B0416.5 – Uncharacterized protein B0416.5, Caenorhabditis elegans

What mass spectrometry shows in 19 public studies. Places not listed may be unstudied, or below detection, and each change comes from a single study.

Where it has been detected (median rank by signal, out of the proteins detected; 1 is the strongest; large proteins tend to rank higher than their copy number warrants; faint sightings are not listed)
- L4 larva; #1600 of 6000 (1 study)
- whole body; #2100 of 5200 (6 studies, 1400 to 4000)
- intestine; #1400 of 2100 (1 study)
- whole organism; #1900 of 4100 (6 studies, 1300 to 3000)
- whole animal; #2300 of 5500 (2 studies, 1700 to 2900)
- young adult; #2500 of 5200 (2 studies, 2100 to 3000)

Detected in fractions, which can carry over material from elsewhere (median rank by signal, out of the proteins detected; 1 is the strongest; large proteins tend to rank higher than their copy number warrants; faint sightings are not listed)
- L4 larva, mitochondria; #910 of 5900 (1 study)

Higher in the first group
- day 6 vs day 0, wild type, in insoluble protein aggregates from Caenorhabditis elegans: 2.6x (n=3)
- day 15 vs day 1 of adulthood, wild type, in whole adult C. elegans worms: 2x (n=4)

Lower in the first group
- added Hsp17 vs no added chaperone, in soluble fraction of lysate from non-synchronized hsp-17 deletion Caenorhabditis elegans heated at 37 °C: 2x (n=4)
- added Sip1 vs no added chaperone, in soluble fraction of lysate from non-synchronized hsp-17 deletion Caenorhabditis elegans heated at 37 °C: 1.9x (n=4)

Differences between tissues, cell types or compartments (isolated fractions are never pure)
- gonad vs intestine, tissue pooled from five worms, in Caenorhabditis elegans: 12x lower (n=4)
- gonad vs intestine, in Caenorhabditis elegans: 5.2x lower (n=3)